# Pseudomonas aeruginosa PA14_15840 L,D-TPase catalytic domain-containing protein

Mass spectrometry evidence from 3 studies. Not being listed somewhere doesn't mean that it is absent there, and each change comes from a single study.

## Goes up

transition to carbon starvation (immediately after switch) vs 48 h nitrogen starvation, in Pseudomonas aeruginosa UCBPP-PA14 cells in MOPS minimal medium: 1.9-fold (n=4)
nutrient-replete growth vs 48 h nitrogen starvation, in Pseudomonas aeruginosa UCBPP-PA14 cells in MOPS minimal medium: 3.5-fold (n=4)

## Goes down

10 µM calprotectin vs untreated, in Pseudomonas aeruginosa PA14 cells grown in metal-replete chemically defined medium: 1.7-fold (n=5)
3 h vs 1 h of growth, in Pseudomonas aeruginosa PA14 liquid cultures: 2.1-fold (n=4)
6 h vs 1 h of growth, in Pseudomonas aeruginosa PA14 liquid cultures: 2.2-fold (n=4)
10 h vs 1 h of growth, in Pseudomonas aeruginosa PA14 liquid cultures: 2-fold (n=4)